PUB26, U-box domain-containing protein 26 in Arabidopsis thaliana [Q9FXA4]

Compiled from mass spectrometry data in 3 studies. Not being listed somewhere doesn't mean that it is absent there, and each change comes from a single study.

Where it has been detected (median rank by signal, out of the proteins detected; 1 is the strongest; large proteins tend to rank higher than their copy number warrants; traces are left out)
- leaf; no. 1500 of 3700 (1 study)

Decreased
- pNHP1 line vs wild type — leaves of 28-day-old Arabidopsis thaliana plants — 2.4x (n=3)
- pNHP2 line vs wild type — leaves of 28-day-old Arabidopsis thaliana plants — 2x (n=3)

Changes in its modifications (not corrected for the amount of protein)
- K229 ubiquitination (K-ε-GG) (Q9FXA4): dexamethasone (10 µM, 6 h, VND7 induction) vs mock, in VND7-VP16-GR line — 10-day-old Arabidopsis thaliana seedlings — quantified only in VND7 DEX (n=4)